## YAE1 – Protein YAE1, Saccharomyces cerevisiae

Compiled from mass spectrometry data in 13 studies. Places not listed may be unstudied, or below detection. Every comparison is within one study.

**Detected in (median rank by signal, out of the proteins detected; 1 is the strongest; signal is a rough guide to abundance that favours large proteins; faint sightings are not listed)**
- cultured cells — rank 2600 of 4100 (11 studies, middle half 1900 to 2800)

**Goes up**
- desiccated and rehydrated soluble fraction vs total lysate [clarified lysate of Saccharomyces cerevisiae BY4742 cells from log-phase culture]: 1.6x (n=3)

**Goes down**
- tunicamycin (4 h) vs untreated [wild-type Saccharomyces cerevisiae cells grown in SCD medium]: 1.6x (n=4)
- nitrogen limitation (C/N 30) vs carbon limitation [Saccharomyces cerevisiae chemostat cultures at dilution rate 0.2 per hour]: 1.8x (n=2)
- nitrogen limitation (C/N 50) vs carbon limitation [Saccharomyces cerevisiae chemostat cultures at dilution rate 0.2 per hour]: 2.3x (n=2)
- nitrogen limitation (C/N 115) vs carbon limitation [Saccharomyces cerevisiae chemostat cultures at dilution rate 0.2 per hour]: 3.8x (n=2)